## CHLRE_16g693600v5 – Hydroxyproline-rich cell wall protein, Chlamydomonas reinhardtii

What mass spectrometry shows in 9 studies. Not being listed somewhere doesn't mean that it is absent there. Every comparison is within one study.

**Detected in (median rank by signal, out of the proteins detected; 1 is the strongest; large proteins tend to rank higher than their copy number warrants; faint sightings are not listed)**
cultured cells — no. 1100 of 3000 (6 studies, 570 to 1600)

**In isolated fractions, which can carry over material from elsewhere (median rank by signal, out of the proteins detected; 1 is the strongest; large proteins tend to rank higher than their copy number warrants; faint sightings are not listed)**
cultured cells, extracellular vesicles — no. 32 of 1400 (1 study)
cultured cells, thylakoids — no. 250 of 2200 (1 study)
cultured cells, membranes — no. 520 of 1800 (1 study)